Beta-actin-like protein 2 (Actbl2) in Mus musculus [Q8BFZ3] (entries 1 to 164 of 328)

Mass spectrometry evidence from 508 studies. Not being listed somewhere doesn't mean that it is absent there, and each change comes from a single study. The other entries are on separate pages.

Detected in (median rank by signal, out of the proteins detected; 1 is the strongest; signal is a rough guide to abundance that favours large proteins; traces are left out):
* subcutaneous adipose tissue: rank 4 of 6200 (2 studies, 3 to 5)
* spinal cord macrophages: rank 5 of 8400 (1 study)
* visceral adipose tissue: rank 5 of 6300 (2 studies, 3 to 7)
* kidney glomerulus: rank 8 of 8800 (1 study)
* inhibitory forebrain neurons: rank 9 of 3800 (1 study)
* Paneth cells: rank 17 of 4600 (1 study)
* Paneth cells (Mus musculus with Salmonella enterica): rank 17 of 4600 (1 study)
* lung adenocarcinoma cells: rank 19 of 5500 (1 study)
* oocytes: rank 16 of 3600 (4 studies, 5 to 310)
* hematopoietic progenitor cells: rank 22 of 6600 (1 study)
* mast cells: rank 22 of 6600 (1 study)
* nucleus pulposus: rank 18 of 4300 (1 study)
* morula: rank 19 of 4300 (2 studies, 6 to 32)
* MIN6 cells: rank 29 of 8300 (1 study)
* lung neutrophils: rank 21 of 4200 (1 study)
* Hoxb8 progenitor cells: rank 27 of 4800 (1 study)
* circle of Willis: rank 26 of 4000 (1 study)
* bone marrow inflammatory monocytes: rank 37 of 6700 (1 study)
* bone marrow-derived macrophages (Mus musculus with Mycobacterium avium): rank 23 of 2100 (1 study)
* late 2-cell embryo: rank 40 of 5200 (2 studies, 21 to 58)
* late 1-cell embryo: rank 46 of 5200 (2 studies, 17 to 75)
* midbrain: rank 46 of 5100 (1 study)
* pancreas: rank 54 of 7000 (3 studies, 47 to 3700)
* tear fluid: rank 24 of 1300 (2 studies, 18 to 30)
* mini-oocytes: rank 62 of 6000 (1 study)
* cortical cultures: rank 53 of 4200 (1 study)
* Th2 cells: rank 79 of 7100 (1 study)
* MII oocytes: rank 60 of 3800 (4 studies, 11 to 1200)
* dorsal root ganglion: rank 100 of 8800 (2 studies, 20 to 180)
* pancreatic cancer cells: rank 91 of 7100 (1 study)
* brain interstitial fluid: rank 26 of 510 (1 study)
* small intestine epithelium: rank 76 of 4200 (2 studies, 26 to 130)
* cytotoxic T cells: rank 92 of 5700 (2 studies, 68 to 120)
* Hoxb8-derived neutrophils: rank 76 of 3900 (1 study)
* retina: rank 82 of 4500 (7 studies, 19 to 2700)
* suprachiasmatic nucleus: rank 59 of 1500 (1 study)
* bone marrow pro/pre-B cells: rank 100 of 4200 (1 study)
* jejunum: rank 120 of 5400 (3 studies, 96 to 1900)
* calvaria: rank 110 of 4600 (1 study)
* forepaw: rank 99 of 3500 (1 study)
* colon (Mus musculus with Citrobacter rodentium): rank 120 of 4700 (1 study)
* testis: rank 160 of 7800 (4 studies, 14 to 800)
* kidney abscess (Mus musculus with Staphylococcus aureus): rank 89 of 2100 (1 study)
* epididymal white adipose tissue: rank 160 of 6700 (2 studies, 110 to 220)
* thoracic aorta: rank 180 of 7900 (1 study)
* forearm bone: rank 170 of 6400 (1 study)
* blastocyst: rank 140 of 4300 (4 studies, 30 to 250)
* cone photoreceptors: rank 74 of 1100 (1 study)
* small intestine: rank 180 of 6900 (1 study)
* gonadal white adipocytes: rank 200 of 7600 (1 study)
* astrocytes: rank 190 of 6800 (2 studies, 36 to 340)
* intestinal organoids: rank 120 of 2700 (1 study)
* paw skin: rank 200 of 6900 (2 studies, 180 to 230)
* mammary tumor cells: rank 130 of 2700 (1 study)
* cerebrospinal fluid: rank 110 of 1900 (3 studies, 110 to 140)
* full-grown oocytes: rank 160 of 3800 (2 studies, 51 to 280)
* hippocampal neurons: rank 240 of 8000 (1 study)
* pelvis: rank 210 of 6100 (1 study)
* calvarial osteoblasts: rank 200 of 4800 (1 study)
* femur: rank 220 of 6200 (1 study)
* brown adipose tissue: rank 210 of 5300 (7 studies, 26 to 3400)
* tibialis anterior muscle: rank 140 of 2000 (3 studies, 61 to 230)
* primary neurons: rank 310 of 9200 (1 study)
* cerebral microvessels: rank 160 of 2300 (1 study)
* caudate putamen: rank 130 of 1500 (1 study)
* ventral mesencephalon: rank 140 of 1500 (1 study)
* cardiac endothelial cells: rank 170 of 2100 (1 study)
* Neuro-2a cells: rank 300 of 6900 (3 studies, 300 to 580)
* back skin: rank 220 of 3600 (1 study)
* pancreatic cancer organoids: rank 270 of 5100 (1 study)
* NIH-3T3 cells: rank 330 of 5800 (4 studies, 180 to 3600)
* saliva: rank 220 of 2700 (1 study)
* bone marrow: rank 340 of 6200 (3 studies, 8 to 1400)
* cortical astrocytes: rank 150 of 1200 (1 study)
* γδT17 cells: rank 340 of 6100 (1 study)
* rod photoreceptors: rank 140 of 1100 (1 study)
* AML cells: rank 340 of 5600 (1 study)
* Hepa 1-6 cells: rank 330 of 4500 (1 study)
* spleen T cells: rank 280 of 3300 (1 study)
* muscle-tendon junction: rank 300 of 3400 (1 study)
* pluripotent stem cells: rank 430 of 7000 (1 study)
* hippocampal CA pyramidal cell layer: rank 330 of 3800 (1 study)
* MEF cells: rank 400 of 5100 (1 study)
* tendon: rank 310 of 3000 (2 studies, 34 to 590)
* CD8+ T cells: rank 500 of 6600 (11 studies, middle half 270 to 1100)
* embryonic cerebral cortex: rank 500 of 6200 (2 studies, 13 to 1000)
* embryonic fibroblasts: rank 470 of 5300 (20 studies, middle half 170 to 1700)
* T cells: rank 550 of 6100 (3 studies, 170 to 3300)
* peritoneal exudate cells: rank 490 of 4700 (1 study)
* quadriceps muscle: rank 400 of 3100 (1 study)
* mixed forebrain culture: rank 420 of 3300 (1 study)
* heart: rank 480 of 4500 (13 studies, middle half 370 to 1500)
* cardiomyocytes: rank 420 of 3400 (4 studies, 290 to 940)
* dentate gyrus granule cell layer: rank 450 of 3700 (1 study)
* soleus muscle: rank 510 of 4800 (5 studies, 150 to 1100)
* T-cell blasts: rank 480 of 4100 (1 study)
* cultured microglia: rank 630 of 7000 (1 study)
* mIMCD3 cells: rank 570 of 5400 (1 study)
* subcutaneous white adipose tissue: rank 640 of 6900 (2 studies, 120 to 1200)
* heart infarct border zone: rank 430 of 2900 (1 study)
* fetal liver HSPCs: rank 490 of 3800 (1 study)
* C2C12 cells: rank 690 of 7200 (1 study)
* gastrocnemius muscle: rank 430 of 2700 (5 studies, 46 to 450)
* bone marrow-derived macrophages: rank 650 of 6100 (9 studies, middle half 40 to 1200)
* hippocampus: rank 580 of 4800 (21 studies, middle half 230 to 1400)
* tenocytes: rank 660 of 6200 (1 study)
* mesangial cells: rank 500 of 3500 (1 study)
* embryo: rank 630 of 5400 (2 studies, 59 to 1200)
* skeletal muscle: rank 510 of 3300 (11 studies, middle half 280 to 1800)
* embryonic stem cells: rank 680 of 4900 (18 studies, middle half 280 to 1500)
* nucleus accumbens: rank 420 of 1700 (4 studies, 63 to 830)
* brain: rank 790 of 5800 (25 studies, middle half 290 to 2800)
* CT26 cells: rank 480 of 2100 (1 study)
* skin: rank 790 of 5500 (2 studies, 730 to 860)
* hepatoma cells: rank 1000 of 8600 (1 study)
* glomerulus: rank 700 of 4200 (3 studies, 14 to 1400)
* head: rank 860 of 5800 (1 study)
* aortic root: rank 560 of 2400 (1 study)
* J774A.1 cells (Mus musculus with Mycobacterium smegmatis): rank 240 of 430 (1 study)
* AML12 cells: rank 750 of 4100 (3 studies, 57 to 800)
* Ba/F3 cells: rank 850 of 4900 (3 studies, 200 to 2200)
* extensor digitorum longus muscle: rank 730 of 3400 (2 studies, 420 to 1000)
* muscle: rank 750 of 3500 (1 study)
* monocytic MDSCs: rank 560 of 1900 (1 study)
* thymus: rank 1200 of 7800 (3 studies, 410 to 2800)
* gastruloids: rank 950 of 5000 (1 study)
* intestine: rank 1200 of 7800 (2 studies, 730 to 1700)
* muscle stem cells: rank 1100 of 5900 (2 studies, 130 to 2000)
* BV-2 cells: rank 1100 of 6200 (3 studies, 14 to 2600)
* podocytes: rank 1100 of 5500 (2 studies, 600 to 1500)
* liver: rank 1100 of 5700 (43 studies, middle half 200 to 2800)
* peritoneal mast cells: rank 1000 of 4700 (1 study)
* cerebellum: rank 1100 of 6000 (4 studies, 79 to 3800)
* cerebral cortex: rank 1100 of 5000 (11 studies, middle half 340 to 2500)
* spinal cord: rank 900 of 3500 (3 studies, 320 to 3500)
* natural killer cells: rank 1100 of 4600 (2 studies, 580 to 1500)
* 4-cell embryo: rank 710 of 2000 (3 studies, 16 to 1200)
* hypothalamus: rank 1200 of 5100 (6 studies, 7 to 3600)
* cortical neurons (Mus musculus with West Nile virus): rank 1100 of 4800 (1 study)
* ovary: rank 1400 of 6900 (2 studies, 110 to 2600)
* aorta: rank 1100 of 4000 (4 studies, 33 to 1600)
* spleen: rank 1400 of 7000 (10 studies, middle half 670 to 1900)
* liver-recruited macrophages: rank 1100 of 4600 (1 study)
* sciatic nerve: rank 1300 of 6400 (5 studies, 20 to 1600)
* neocortex: rank 1200 of 5100 (1 study)
* pancreatic islets: rank 1300 of 5900 (3 studies, 87 to 1400)
* synovial fluid cells: rank 960 of 3100 (1 study)
* cortical neurons: rank 1300 of 5400 (7 studies, 140 to 4600)
* Hoxb8-derived macrophages: rank 1300 of 5100 (2 studies, 410 to 2100)
* activated B cells: rank 1600 of 7800 (2 studies, 130 to 3000)
* neural stem cells: rank 1400 of 6000 (2 studies, 1300 to 1400)
* bone marrow-derived dendritic cells: rank 910 of 2600 (1 study)
* microglia: rank 1400 of 5600 (8 studies, middle half 420 to 1700)
* C2C12 myotubes: rank 1300 of 5400 (2 studies, 250 to 2400)
* bone marrow-derived dendritic cells (Mus musculus with Murine coronavirus): rank 940 of 2600 (1 study)
* CLU177 cells: rank 1200 of 4100 (1 study)
* colon: rank 1700 of 7500 (5 studies, 7 to 3100)
* NCU10K cells: rank 1200 of 3600 (1 study)
* triceps brachii muscle: rank 890 of 2000 (1 study)
* macrophages: rank 1500 of 5500 (2 studies, 1300 to 1700)
* bronchoalveolar lavage fluid: rank 670 of 1100 (1 study)
* small mesenteric artery: rank 680 of 1100 (1 study)
* iKras PDAC cells: rank 1500 of 5100 (1 study)
* kidney: rank 1600 of 5800 (15 studies, middle half 980 to 2000)